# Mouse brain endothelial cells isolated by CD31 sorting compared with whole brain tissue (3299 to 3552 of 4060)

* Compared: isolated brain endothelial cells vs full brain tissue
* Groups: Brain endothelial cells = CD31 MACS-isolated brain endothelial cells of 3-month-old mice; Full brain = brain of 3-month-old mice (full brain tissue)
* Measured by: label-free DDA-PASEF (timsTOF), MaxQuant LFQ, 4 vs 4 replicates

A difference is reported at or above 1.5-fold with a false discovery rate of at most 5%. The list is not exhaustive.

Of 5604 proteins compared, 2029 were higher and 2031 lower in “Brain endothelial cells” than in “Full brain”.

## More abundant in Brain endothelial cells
* Ssu72 (RNA polymerase II subunit A C-terminal domain phosphatase SSU72) [Q9CY97]  2-fold, 4/4 agree, q=0.0004
* Poldip3 (Polymerase delta-interacting protein 3) [Q8BG81]  2-fold, 4/4 agree, q=0.0001
* Hsd17b4 (Peroxisomal multifunctional enzyme type 2) [P51660]  2-fold, 4/4 agree, q=9e-06
* Lclat1 (Lysocardiolipin acyltransferase 1) [Q3UN02]  2-fold, 4/4 agree, q=0.0001
* Zw10 (Centromere/kinetochore protein zw10 homolog) [O54692]  2-fold, 4/4 agree, q=1e-05
* Nqo1 (NAD(P)H dehydrogenase [quinone] 1) [Q64669]  2-fold, 4/4 agree, q=0.004
* Rer1 (Protein RER1) [Q9CQU3]  2-fold, 4/4 agree, q=2e-05
* Trip12 (E3 ubiquitin-protein ligase TRIP12) [G5E870]  2-fold, 4/4 agree, q=3e-05
* Bckdha (2-oxoisovalerate dehydrogenase subunit alpha, mitochondrial) [P50136]  2-fold, 4/4 agree, q=5e-06
* Bdh2 (Dehydrogenase/reductase SDR family member 6) [Q8JZV9]  2-fold, 4/4 agree, q=0.006
* Bmpr2 (Bone morphogenetic protein receptor type-2) [O35607]  2-fold, 4/4 agree, q=5e-05
* Snrnp70 (U1 small nuclear ribonucleoprotein 70 kDa) [Q62376]  2-fold, 4/4 agree, q=3e-05
* Dgat1 (Diacylglycerol O-acyltransferase 1) [Q9Z2A7]  2-fold, 4/4 agree, q=0.02
* Nosip (Nitric oxide synthase-interacting protein) [Q9D6T0]  2-fold, 4/4 agree, q=0.004
* Cmtr1 (Cap-specific mRNA (nucleoside-2'-O-)-methyltransferase 1) [Q9DBC3]  2-fold, 4/4 agree, q=8e-05
* Ppp2r1b (Serine/threonine-protein phosphatase 2A 65 kDa regulatory subunit A beta isoform) [Q7TNP2]  2-fold, 4/4 agree, q=0.01
* Fry (Protein furry homolog) [E9Q8I9]  2-fold, 4/4 agree, q=3e-06
* Rps5 (Small ribosomal subunit protein uS7) [P97461]  2-fold, 4/4 agree, q=0.004
* Pip4p1 (Type 1 phosphatidylinositol 4,5-bisphosphate 4-phosphatase) [Q3TWL2]  2-fold, 4/4 agree, q=0.0001
* Cdc27 (Cell division cycle protein 27 homolog) [A2A6Q5]  2-fold, 3/3 agree, q=0.006
* Aifm1 (Apoptosis-inducing factor 1, mitochondrial) [Q9Z0X1]  2-fold, 4/4 agree, q=1e-05
* Saraf (Store-operated calcium entry-associated regulatory factor) [Q8R3Q0]  2-fold, 4/4 agree, q=0.01
* Rmdn1 (Regulator of microtubule dynamics protein 1) [Q9DCV4]  2-fold, 4/4 agree, q=5e-06
* Rbm10 (RNA-binding protein 10) [Q99KG3]  2-fold, 4/4 agree, q=0.0001
* Arsa (Arylsulfatase A) [P50428]  2-fold, 4/4 agree, q=1e-05
* Gmpr2 (GMP reductase 2) [Q99L27]  2-fold, 4/4 agree, q=0.003
* Top3b (DNA topoisomerase 3-beta-1) [Q9Z321]  2-fold, 4/4 agree, q=0.0009
* Ppil4 (Peptidyl-prolyl cis-trans isomerase-like 4) [Q9CXG3]  2-fold, 4/4 agree, q=0.0001
* Hnrnpd (Heterogeneous nuclear ribonucleoprotein D0) [Q60668]  2-fold, 4/4 agree, q=1e-05
* Pgrmc2 (Membrane-associated progesterone receptor component 2) [Q80UU9]  2-fold, 4/4 agree, q=1e-05
* H1f10 (H1 histone family, member X) [Q80ZM5]  2-fold, 4/4 agree, q=0.002
* Gla (Alpha-galactosidase A) [P51569]  2-fold, 4/4 agree, q=0.0009
* Gorasp1 (Golgi reassembly-stacking protein 1) [Q91X51]  2-fold, 4/4 agree, q=4e-05
* Elmo1 (Engulfment and cell motility protein 1) [Q8BPU7]  2-fold, 4/4 agree, q=4e-06
* U2af2 (Splicing factor U2AF 65 kDa subunit) [P26369]  2-fold, 4/4 agree, q=0.0001
* Srrt (Serrate RNA effector molecule homolog) [Q99MR6]  2-fold, 4/4 agree, q=7e-06
* Nasp (Nuclear autoantigenic sperm protein) [Q99MD9]  2-fold, 4/4 agree, q=5e-05
* Copz1 (Coatomer subunit zeta-1) [P61924]  2-fold, 4/4 agree, q=3e-05
* Insr (Insulin receptor) [P15208]  2-fold, 4/4 agree, q=0.0005
* Dglucy (D-glutamate cyclase, mitochondrial) [Q8BH86]  2-fold, 4/4 agree, q=2e-05
* Lrpap1 (Alpha-2-macroglobulin receptor-associated protein) [P55302]  2-fold, 4/4 agree, q=4e-05
* Amacr (Alpha-methylacyl-CoA racemase) [O09174]  2-fold, 4/4 agree, q=6e-05
* Mrpl22 (Large ribosomal subunit protein uL22m) [Q8BU88]  2-fold, 4/4 agree, q=0.02
* Pelp1 (Proline-, glutamic acid- and leucine-rich protein 1) [Q9DBD5]  2-fold, 4/4 agree, q=0.003
* Acsf2 (Medium-chain acyl-CoA ligase ACSF2, mitochondrial) [Q8VCW8]  2-fold, 4/4 agree, q=1e-05
* Suox (Sulfite oxidase, mitochondrial) [Q8R086]  2-fold, 4/4 agree, q=1e-06
* Dbt (Lipoamide acyltransferase component of branched-chain alpha-keto acid dehydrogenase complex, mitochondrial) [P53395]  2-fold, 4/4 agree, q=8e-06
* Dhx38 (Pre-mRNA-splicing factor ATP-dependent RNA helicase PRP16) [Q80X98]  2-fold, 4/4 agree, q=0.0005
* Nub1 (NEDD8 ultimate buster 1) [P54729]  2-fold, 4/4 agree, q=0.0001
* Tfip11 (Tuftelin-interacting protein 11) [Q9ERA6]  2-fold, 4/4 agree, q=0.002
* Pex11b (Peroxisomal membrane protein 11B) [Q9Z210]  2-fold, 4/4 agree, q=0.01
* Entpd5 (Ectonucleoside triphosphate diphosphohydrolase 5) [Q9WUZ9]  2-fold, 4/4 agree, q=0.0009
* Mtdh (Protein LYRIC) [Q80WJ7]  2-fold, 4/4 agree, q=1e-05
* Dnajc8 (DnaJ homolog subfamily C member 8) [Q6NZB0]  2-fold, 4/4 agree, q=0.0003
* Golga2 (Golgin subfamily A member 2) [Q921M4]  2-fold, 4/4 agree, q=2e-05
* Cherp (Calcium homeostasis endoplasmic reticulum protein) [Q8CGZ0]  2-fold, 4/4 agree, q=0.0003
* Rps16 (Small ribosomal subunit protein uS9) [P14131]  2-fold, 4/4 agree, q=8e-06
* Pom121 (Nuclear envelope pore membrane protein POM 121) [Q8K3Z9]  2-fold, 4/4 agree, q=0.03
* Ppie (Peptidyl-prolyl cis-trans isomerase E) [Q9QZH3]  2-fold, 4/4 agree, q=0.02
* Glipr2 (Golgi-associated plant pathogenesis-related protein 1) [Q9CYL5]  2-fold, 4/4 agree, q=0.01
* Tbl1x (F-box-like/WD repeat-containing protein TBL1X) [Q9QXE7]  1.9-fold, 4/4 agree, q=0.0003
* Bcl7b/Bcl7a (B-cell CLL/lymphoma 7 protein family member B) [Q921K9]  1.9-fold, 3/3 agree, q=0.003
* Sardh (Sarcosine dehydrogenase, mitochondrial) [Q99LB7]  1.9-fold, 4/4 agree, q=2e-05
* Lman2l (VIP36-like protein) [P59481]  1.9-fold, 4/4 agree, q=0.001
* Plcd1 (1-phosphatidylinositol 4,5-bisphosphate phosphodiesterase delta-1) [Q8R3B1]  1.9-fold, 4/4 agree, q=0.0001
* Tiam1 (Rho guanine nucleotide exchange factor TIAM1) [Q60610]  1.9-fold, 4/4 agree, q=0.002
* Lpcat1 (Lysophosphatidylcholine acyltransferase 1) [Q3TFD2]  1.9-fold, 4/4 agree, q=0.0001
* Tp53rkb (EKC/KEOPS complex subunit Tp53rkb) [Q99PW4]  1.9-fold, 4/4 agree, q=0.007
* Gsr (Glutathione reductase, mitochondrial) [P47791]  1.9-fold, 4/4 agree, q=0.002
* Cyb5r1 (NADH-cytochrome b5 reductase 1) [Q9DB73]  1.9-fold, 4/4 agree, q=7e-05
* Mgmt (Methylated-DNA--protein-cysteine methyltransferase) [P26187]  1.9-fold, 4/4 agree, q=0.03
* Hexim1 (Protein HEXIM1) [Q8R409]  1.9-fold, 4/4 agree, q=0.002
* Tst (Thiosulfate sulfurtransferase) [P52196]  1.9-fold, 4/4 agree, q=0.0001
* Rab5b (Ras-related protein Rab-5B) [P61021]  1.9-fold, 4/4 agree, q=0.0005
* Cnbp (CCHC-type zinc finger nucleic acid binding protein) [P53996]  1.9-fold, 4/4 agree, q=6e-06
* Eif2s3y (Eukaryotic translation initiation factor 2 subunit 3, Y-linked) [Q9Z0N2]  1.9-fold, 3/3 agree, q=0.0001
* Ppp1r12a (Protein phosphatase 1 regulatory subunit 12A) [Q9DBR7]  1.9-fold, 4/4 agree, q=0.0001
* Cyfip1 (Cytoplasmic FMR1-interacting protein 1) [Q7TMB8]  1.9-fold, 4/4 agree, q=1e-05
* Pitpnb (Phosphatidylinositol transfer protein beta isoform) [P53811]  1.9-fold, 4/4 agree, q=0.0003
* Prkaa1 (5'-AMP-activated protein kinase catalytic subunit alpha-1) [Q5EG47]  1.9-fold, 4/4 agree, q=0.0001
* Wbp11 (WW domain-binding protein 11) [Q923D5]  1.9-fold, 4/4 agree, q=0.0007
* Gnas (Guanine nucleotide-binding protein G(s) subunit alpha isoforms XLas) [Q6R0H7]  1.9-fold, 4/4 agree, q=2e-05
* Rfc1 (Replication factor C subunit 1) [P35601]  1.9-fold, 4/4 agree, q=0.02
* Tha1 (L-threonine aldolase) [Q6XPS7]  1.9-fold, 4/4 agree, q=0.0004
* Emc3 (ER membrane protein complex subunit 3) [Q99KI3]  1.9-fold, 4/4 agree, q=2e-05
* Myg1 (MYG1 exonuclease) [Q9JK81]  1.9-fold, 4/4 agree, q=8e-06
* Ubap2 (Ubiquitin-associated protein 2) [Q91VX2]  1.9-fold, 4/4 agree, q=0.0003
* Oat (Ornithine aminotransferase, mitochondrial) [P29758]  1.9-fold, 4/4 agree, q=3e-06
* Emc1 (ER membrane protein complex subunit 1) [Q8C7X2]  1.9-fold, 4/4 agree, q=1e-05
* U2af1 (Splicing factor U2AF 35 kDa subunit) [Q9D883]  1.9-fold, 4/4 agree, q=0.0007
* Znf787 (Zinc finger protein 787) [Q8BIF9]  1.9-fold, 4/4 agree, q=0.008
* Rpl12 (Large ribosomal subunit protein uL11) [P35979]  1.9-fold, 4/4 agree, q=3e-05
* Pcnp (PEST proteolytic signal-containing nuclear protein) [Q6P8I4]  1.9-fold, 4/4 agree, q=0.004
* Prodh (Proline dehydrogenase 1, mitochondrial) [Q9WU79]  1.9-fold, 4/4 agree, q=9e-05
* Crnkl1 (Crooked neck-like protein 1) [P63154]  1.9-fold, 4/4 agree, q=0.002
* Terf2 (Telomeric repeat-binding factor 2) [O35144]  1.9-fold, 4/4 agree, q=0.01
* Stx12 (Syntaxin-12) [Q9ER00]  1.9-fold, 4/4 agree, q=7e-05
* Pcca (Propionyl-CoA carboxylase alpha chain, mitochondrial) [Q91ZA3]  1.9-fold, 4/4 agree, q=2e-05
* Mrtfb (Myocardin-related transcription factor B) [P59759]  1.9-fold, 4/4 agree, q=0.004
* Stam2 (Signal transducing adapter molecule 2) [O88811]  1.9-fold, 4/4 agree, q=0.0003
* Rps19 (Small ribosomal subunit protein eS19) [Q9CZX8]  1.9-fold, 4/4 agree, q=4e-06
* Far1 (Fatty acyl-CoA reductase 1) [Q922J9]  1.9-fold, 4/4 agree, q=0.009
* Rcor1 (REST corepressor 1) [Q8CFE3]  1.9-fold, 4/4 agree, q=0.009
* Plrg1 (Pleiotropic regulator 1) [Q922V4]  1.9-fold, 4/4 agree, q=0.002
* Sltm (SAFB-like transcription modulator) [Q8CH25]  1.9-fold, 4/4 agree, q=0.006
* Pxk (PX domain-containing protein kinase-like protein) [Q8BX57]  1.9-fold, 4/4 agree, q=0.02
* Dnajc13 (DnaJ heat shock protein family (Hsp40) member C13) [D4AFX7]  1.9-fold, 4/4 agree, q=3e-05
* Snx5 (Sorting nexin-5) [Q9D8U8]  1.9-fold, 4/4 agree, q=0.0007
* Btaf1 (B-TFIID TATA-box binding protein associated factor 1) [E9QAE3]  1.9-fold, 4/4 agree, q=0.004
* Hars2 (Histidine--tRNA ligase, mitochondrial) [Q99KK9]  1.9-fold, 4/4 agree, q=0.001
* Smim14 (Small integral membrane protein 14) [Q91VT8]  1.9-fold, 4/4 agree, q=0.01
* Qki (KH domain-containing RNA-binding protein QKI) [Q9QYS9]  1.9-fold, 4/4 agree, q=5e-06
* Scrn2 (Secernin-2) [Q8VCA8]  1.9-fold, 4/4 agree, q=4e-05
* Tmco1 (Calcium load-activated calcium channel) [Q921L3]  1.9-fold, 4/4 agree, q=7e-06
* Bcl2l1 (Bcl-2-like protein 1) [Q64373]  1.9-fold, 4/4 agree, q=0.008
* Coq8b (Atypical kinase COQ8B, mitochondrial) [Q566J8]  1.9-fold, 4/4 agree, q=0.04
* Retreg3 (Reticulophagy regulator 3) [Q9CQV4]  1.9-fold, 4/4 agree, q=1e-05
* Srp14 (Signal recognition particle 14 kDa protein) [P16254]  1.9-fold, 4/4 agree, q=4e-06
* Ube2i (SUMO-conjugating enzyme UBC9) [P63280]  1.9-fold, 4/4 agree, q=0.0002
* Dhrs4 (Dehydrogenase/reductase SDR family member 4) [Q99LB2]  1.9-fold, 4/4 agree, q=0.0002
* Cdc42ep1 (Cdc42 effector protein 1) [Q91W92]  1.9-fold, 4/4 agree, q=0.0002
* Cog6 (Conserved oligomeric Golgi complex subunit 6) [Q8R3I3]  1.9-fold, 3/3 agree, q=0.03
* Sbds (Ribosome maturation protein SBDS) [P70122]  1.9-fold, 4/4 agree, q=0.0006
* Ddx39b (Spliceosome RNA helicase Ddx39b) [Q9Z1N5]  1.9-fold, 4/4 agree, q=2e-05
* Ilf2 (Interleukin enhancer-binding factor 2) [Q9CXY6]  1.9-fold, 4/4 agree, q=0.0001
* Hs1bp3 (HCLS1-binding protein 3) [Q3TC93]  1.9-fold, 4/4 agree, q=0.001
* Rpl7 (Large ribosomal subunit protein uL30) [P14148]  1.9-fold, 4/4 agree, q=4e-06

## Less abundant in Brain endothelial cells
* Cdc37l1 (Hsp90 co-chaperone Cdc37-like 1) [Q9CZP7]  1.9-fold, 4/4 agree, q=0.04
* Phkg2 (Phosphorylase b kinase gamma catalytic chain, liver/testis isoform) [Q9DB30]  1.9-fold, 3/3 agree, q=0.01
* Tmem178a (Transmembrane protein 178A) [Q9CZ16]  1.9-fold, 2/2 agree, q=0.03
* Map7d1 (MAP7 domain-containing protein 1) [A2AJI0]  1.9-fold, 4/4 agree, q=5e-05
* Cfap54 (Cilia- and flagella-associated protein 54) [Q8C6S9]  1.9-fold, 2/2 agree, q=0.03
* Agpat1 (1-acyl-sn-glycerol-3-phosphate acyltransferase alpha) [O35083]  1.9-fold, 4/4 agree, q=0.003
* Nrbp1 (Nuclear receptor-binding protein) [Q99J45]  1.9-fold, 4/4 agree, q=5e-05
* Kpna3 (Importin subunit alpha-4) [O35344]  1.9-fold, 4/4 agree, q=6e-05
* Armc8 (Armadillo repeat-containing protein 8) [Q9DBR3]  1.9-fold, 4/4 agree, q=0.0002
* Mpc2 (Mitochondrial pyruvate carrier 2) [Q9D023]  1.9-fold, 4/4 agree, q=0.0005
* Edc3 (Enhancer of mRNA-decapping protein 3) [Q8K2D3]  1.9-fold, 4/4 agree, q=0.0009
* Dcaf7 (DDB1- and CUL4-associated factor 7) [P61963]  1.9-fold, 4/4 agree, q=6e-05
* Rnmt (mRNA cap guanine-N(7) methyltransferase) [Q9D0L8]  1.9-fold, 4/4 agree, q=3e-06
* Tyw5 (tRNA wybutosine-synthesizing protein 5) [A2RSX7]  1.9-fold, 4/4 agree, q=0.004
* Strap (Serine-threonine kinase receptor-associated protein) [Q9Z1Z2]  1.9-fold, 4/4 agree, q=4e-06
* Ndufa11 (NADH dehydrogenase [ubiquinone] 1 alpha subcomplex subunit 11) [Q9D8B4]  1.9-fold, 4/4 agree, q=0.0001
* Chmp6 (Charged multivesicular body protein 6) [P0C0A3]  1.9-fold, 4/4 agree, q=0.0001
* Ywhaq (14-3-3 protein theta) [P68254]  1.9-fold, 4/4 agree, q=2e-06
* Ears2 (Nondiscriminating glutamyl-tRNA synthetase EARS2, mitochondrial) [Q9CXJ1]  1.9-fold, 3/3 agree, q=0.006
* Elp1 (Elongator complex protein 1) [Q7TT37]  1.9-fold, 4/4 agree, q=5e-05
* Vars2 (Valine--tRNA ligase, mitochondrial) [Q3U2A8]  1.9-fold, 4/4 agree, q=0.002
* Mvb12b (Multivesicular body subunit 12B) [Q6KAU4]  1.9-fold, 3/3 agree, q=0.004
* Nln (Neurolysin, mitochondrial) [Q91YP2]  1.9-fold, 4/4 agree, q=8e-06
* Slirp (SRA stem-loop-interacting RNA-binding protein, mitochondrial) [Q9D8T7]  1.9-fold, 4/4 agree, q=0.01
* Ndufaf5 (Arginine-hydroxylase NDUFAF5, mitochondrial) [A2APY7]  1.9-fold, 4/4 agree, q=0.005
* Rala (Ras-related protein Ral-A) [P63321]  1.9-fold, 4/4 agree, q=3e-05
* Eif4h (Eukaryotic translation initiation factor 4H) [Q9WUK2]  1.9-fold, 4/4 agree, q=0.0001
* Gps1 (COP9 signalosome complex subunit 1) [Q99LD4]  1.9-fold, 4/4 agree, q=3e-05
* Bpnt1 (3'(2'),5'-bisphosphate nucleotidase 1) [Q9Z0S1]  1.9-fold, 4/4 agree, q=2e-05
* Idi1 (Isopentenyl-diphosphate Delta-isomerase 1) [P58044]  1.9-fold, 4/4 agree, q=0.0009
* Vps11 (Vacuolar protein sorting-associated protein 11 homolog) [Q91W86]  1.9-fold, 4/4 agree, q=2e-05
* Hsp90aa1 (Heat shock protein HSP 90-alpha) [P07901]  1.9-fold, 4/4 agree, q=2e-06
* Kcmf1 (E3 ubiquitin-protein ligase KCMF1) [Q80UY2]  1.9-fold, 4/4 agree, q=0.02
* Pld3 (5'-3' exonuclease PLD3) [O35405]  1.9-fold, 4/4 agree, q=6e-05
* Ado (2-aminoethanethiol dioxygenase) [Q6PDY2]  1.9-fold, 4/4 agree, q=0.0006
* Pfdn1 (Prefoldin subunit 1) [Q9CWM4]  1.9-fold, 3/3 agree, q=0.003
* Dennd5b (DENN domain-containing protein 5B) [A2RSQ0]  1.9-fold, 4/4 agree, q=0.01
* Chchd6 (MICOS complex subunit Mic25) [Q91VN4]  1.9-fold, 4/4 agree, q=0.002
* Them4 (Acyl-coenzyme A thioesterase THEM4) [Q3UUI3]  1.9-fold, 4/4 agree, q=0.0004
* Ubap1 (Ubiquitin-associated protein 1) [Q8BH48]  1.9-fold, 4/4 agree, q=0.0009
* Ppp2r5c (Serine/threonine-protein phosphatase 2A 56 kDa regulatory subunit gamma isoform) [Q60996]  1.9-fold, 4/4 agree, q=9e-05
* Robo2 (Roundabout homolog 2) [Q7TPD3]  1.9-fold, 2/2 agree, q=0.01
* Gjb1 (Gap junction beta-1 protein) [P28230]  1.9-fold, 4/4 agree, q=0.007
* Tfg (TFG protein) [Q9Z1A1]  1.9-fold, 4/4 agree, q=3e-06
* Bcl2l13 (Bcl-2-like protein 13) [P59017]  1.9-fold, 4/4 agree, q=6e-05
* Csnk2b (Casein kinase II subunit beta) [P67871]  1.9-fold, 4/4 agree, q=0.0001
* Sorl1 (Sortilin-related receptor) [O88307]  1.9-fold, 4/4 agree, q=0.004
* Eif5 (Eukaryotic translation initiation factor 5) [P59325]  1.9-fold, 4/4 agree, q=1e-05
* Gipc1 (PDZ domain-containing protein GIPC1) [Q9Z0G0]  1.9-fold, 4/4 agree, q=0.0003
* Atp6ap2 (Renin receptor) [Q9CYN9]  1.9-fold, 4/4 agree, q=0.0004
* Camk1 (Calcium/calmodulin-dependent protein kinase type 1) [Q91YS8]  1.9-fold, 4/4 agree, q=1e-05
* Arpc2 (Actin-related protein 2/3 complex subunit 2) [Q9CVB6]  1.9-fold, 4/4 agree, q=9e-05
* Ahsa1 (Activator of 90 kDa heat shock protein ATPase homolog 1) [Q8BK64]  1.8-fold, 4/4 agree, q=2e-05
* Vps26b (Vacuolar protein sorting-associated protein 26B) [Q8C0E2]  1.8-fold, 4/4 agree, q=3e-05
* Ggps1 (Geranylgeranyl pyrophosphate synthase) [Q9WTN0]  1.8-fold, 4/4 agree, q=9e-05
* Cab39 (Calcium-binding protein 39) [Q06138]  1.8-fold, 4/4 agree, q=4e-06
* Pla2g12a (Group XIIA secretory phospholipase A2) [Q9EPR2]  1.8-fold, 4/4 agree, q=0.004
* Pdp1 ([Pyruvate dehydrogenase [acetyl-transferring]]-phosphatase 1, mitochondrial) [Q3UV70]  1.8-fold, 4/4 agree, q=0.0001
* Ipo9 (Importin-9) [Q91YE6]  1.8-fold, 4/4 agree, q=6e-06
* Ndufa9 (NADH dehydrogenase [ubiquinone] 1 alpha subcomplex subunit 9, mitochondrial) [Q9DC69]  1.8-fold, 4/4 agree, q=7e-05
* Abcb8 (Mitochondrial potassium channel ATP-binding subunit) [Q9CXJ4]  1.8-fold, 4/4 agree, q=0.0009
* Coq8a (Atypical kinase COQ8A, mitochondrial) [Q60936]  1.8-fold, 3/3 agree, q=0.008
* Ubqln4 (Ubiquilin-4) [Q99NB8]  1.8-fold, 4/4 agree, q=0.003
* Nap1l1 (Nucleosome assembly protein 1-like 1) [P28656]  1.8-fold, 4/4 agree, q=3e-05
* Coq5 (2-methoxy-6-polyprenyl-1,4-benzoquinol methylase, mitochondrial) [Q9CXI0]  1.8-fold, 4/4 agree, q=0.0002
* Ferry3 (FERRY endosomal RAB5 effector complex subunit 3) [Q91YN0]  1.8-fold, 4/4 agree, q=0.003
* Mtnd1 (NADH-ubiquinone oxidoreductase chain 1) [P03888]  1.8-fold, 4/4 agree, q=0.004
* Map1s (Microtubule-associated protein 1S) [Q8C052]  1.8-fold, 4/4 agree, q=8e-06
* Pfkl (ATP-dependent 6-phosphofructokinase, liver type) [P12382]  1.8-fold, 4/4 agree, q=3e-06
* Dlg1 (Disks large homolog 1) [Q811D0]  1.8-fold, 4/4 agree, q=3e-06
* Cct2 (T-complex protein 1 subunit beta) [P80314]  1.8-fold, 4/4 agree, q=2e-06
* Grk6 (G protein-coupled receptor kinase 6) [O70293]  1.8-fold, 4/4 agree, q=0.002
* Sephs2 (Selenide, water dikinase 2) [P97364]  1.8-fold, 4/4 agree, q=0.004
* Ccdc6 (Coiled-coil domain-containing protein 6) [D3YZP9]  1.8-fold, 4/4 agree, q=0.0002
* Ccdc50 (Coiled-coil domain-containing protein 50) [Q810U5]  1.8-fold, 4/4 agree, q=0.004
* Mob4 (MOB-like protein phocein) [Q6PEB6]  1.8-fold, 4/4 agree, q=7e-06
* Cct6a (T-complex protein 1 subunit zeta) [P80317]  1.8-fold, 4/4 agree, q=9e-06
* Rab1b (Ras-related protein Rab-1B) [Q9D1G1]  1.8-fold, 4/4 agree, q=0.0003
* Prkacb (cAMP-dependent protein kinase catalytic subunit beta) [P68181]  1.8-fold, 4/4 agree, q=0.0001
* Bag6 (Large proline-rich protein BAG6) [Q9Z1R2]  1.8-fold, 4/4 agree, q=1e-05
* Camlg (Guided entry of tail-anchored proteins factor CAMLG) [P49070]  1.8-fold, 4/4 agree, q=0.0003
* Nif3l1 (NIF3-like protein 1) [Q9EQ80]  1.8-fold, 4/4 agree, q=7e-05
* Hnmt (Histamine N-methyltransferase) [Q91VF2]  1.8-fold, 4/4 agree, q=0.0003
* Tex2 (Testis-expressed protein 2) [Q6ZPJ0]  1.8-fold, 2/2 agree, q=0.009
* Cox6b1 (Cytochrome c oxidase subunit 6B1) [P56391]  1.8-fold, 4/4 agree, q=0.0002
* Lmbrd2 (G-protein coupled receptor-associated protein LMBRD2) [Q8C561]  1.8-fold, 4/4 agree, q=0.002
* Coq9 (Ubiquinone biosynthesis protein COQ9, mitochondrial) [Q8K1Z0]  1.8-fold, 4/4 agree, q=0.001
* Pgm3 (Phosphoacetylglucosamine mutase) [Q9CYR6]  1.8-fold, 4/4 agree, q=0.0003
* Hlcs (Biotin--protein ligase) [Q920N2]  1.8-fold, 4/4 agree, q=0.002
* Abca7 (ATP-binding cassette sub-family A member 7) [Q91V24]  1.8-fold, 4/4 agree, q=0.001
* Ube2k (Ubiquitin-conjugating enzyme E2 K) [P61087]  1.8-fold, 4/4 agree, q=3e-05
* Afg3l2 (Mitochondrial inner membrane m-AAA protease component AFG3L2) [Q8JZQ2]  1.8-fold, 4/4 agree, q=4e-05
* Hectd1 (E3 ubiquitin-protein ligase HECTD1) [Q69ZR2]  1.8-fold, 4/4 agree, q=2e-05
* Pdxdc1 (Pyridoxal-dependent decarboxylase domain-containing protein 1) [Q99K01]  1.8-fold, 4/4 agree, q=0.001
* Vps4a (Vacuolar protein sorting-associated protein 4A) [Q8VEJ9]  1.8-fold, 4/4 agree, q=0.0001
* Uqcrq (Cytochrome b-c1 complex subunit 8) [Q9CQ69]  1.8-fold, 4/4 agree, q=0.009
* Atic (Bifunctional purine biosynthesis protein ATIC) [Q9CWJ9]  1.8-fold, 4/4 agree, q=3e-05
* Cldnd1 (Claudin domain-containing protein 1) [Q9CQX5]  1.8-fold, 3/3 agree, q=0.0003
* Tmsb10 (Thymosin beta-10) [Q6ZWY8]  1.8-fold, 3/3 agree, q=0.004
* Dlgap4 (Disks large-associated protein 4) [B1AZP2]  1.8-fold, 4/4 agree, q=4e-05
* Naa10 (N-alpha-acetyltransferase 10) [Q9QY36]  1.8-fold, 4/4 agree, q=0.02
* Znf330 (Zinc finger protein 330) [Q922H9]  1.8-fold, 4/4 agree, q=0.009
* Ugp2 (UTP--glucose-1-phosphate uridylyltransferase) [Q91ZJ5]  1.8-fold, 4/4 agree, q=2e-05
* Nipa1 (Magnesium transporter NIPA1) [Q8BHK1]  1.8-fold, 4/4 agree, q=0.03
* Ndufb6 (NADH dehydrogenase [ubiquinone] 1 beta subcomplex subunit 6) [Q3UIU2]  1.8-fold, 4/4 agree, q=4e-05
* Tbcc (Tubulin-specific chaperone C) [Q8VCN9]  1.8-fold, 4/4 agree, q=0.0003
* Ythdf3 (YTH domain-containing family protein 3) [Q8BYK6]  1.8-fold, 3/3 agree, q=0.004
* G6pdx (Glucose-6-phosphate 1-dehydrogenase X) [Q00612]  1.8-fold, 4/4 agree, q=3e-05
* Dctn4 (Dynactin subunit 4) [Q8CBY8]  1.8-fold, 4/4 agree, q=0.0002
* Fdps (Farnesyl pyrophosphate synthase) [Q920E5]  1.8-fold, 4/4 agree, q=9e-06
* Snx7 (Sorting nexin-7) [Q9CY18]  1.8-fold, 4/4 agree, q=0.003
* Aldh1a1 (Aldehyde dehydrogenase 1A1) [P24549]  1.8-fold, 4/4 agree, q=0.0002
* Tbc1d17 (TBC1 domain family member 17) [Q8BYH7]  1.8-fold, 4/4 agree, q=0.0006
* Sod2 (Superoxide dismutase [Mn], mitochondrial) [P09671]  1.8-fold, 4/4 agree, q=1e-05
* Eno1 (Alpha-enolase) [P17182]  1.8-fold, 4/4 agree, q=0.0001
* Pptc7 (Protein phosphatase PTC7 homolog) [Q6NVE9]  1.8-fold, 4/4 agree, q=0.0007
* Uqcrc1 (Cytochrome b-c1 complex subunit 1, mitochondrial) [Q9CZ13]  1.8-fold, 4/4 agree, q=8e-05
* Ythdf2 (YTH domain-containing family protein 2) [Q91YT7]  1.8-fold, 4/4 agree, q=0.004
* Mark3 (MAP/microtubule affinity-regulating kinase 3) [Q03141]  1.8-fold, 4/4 agree, q=9e-05
* Atxn2l (Ataxin-2-like protein) [Q7TQH0]  1.8-fold, 4/4 agree, q=6e-05
* Sord (Sorbitol dehydrogenase) [Q64442]  1.8-fold, 4/4 agree, q=0.0004
* Crkl (Crk-like protein) [P47941]  1.8-fold, 4/4 agree, q=0.001
* Lin7c (Protein lin-7 homolog C) [O88952]  1.8-fold, 4/4 agree, q=0.0005
* Ppp1r13b (Apoptosis-stimulating of p53 protein 1) [Q62415]  1.8-fold, 4/4 agree, q=3e-05
* Rabgap1 (Rab GTPase-activating protein 1) [A2AWA9]  1.8-fold, 4/4 agree, q=3e-05
* Slc25a51 (Mitochondrial nicotinamide adenine dinucleotide transporter SLC25A51) [Q5HZI9]  1.8-fold, 4/4 agree, q=0.0002
* Tomm34 (Mitochondrial import receptor subunit TOM34) [Q9CYG7]  1.8-fold, 4/4 agree, q=2e-05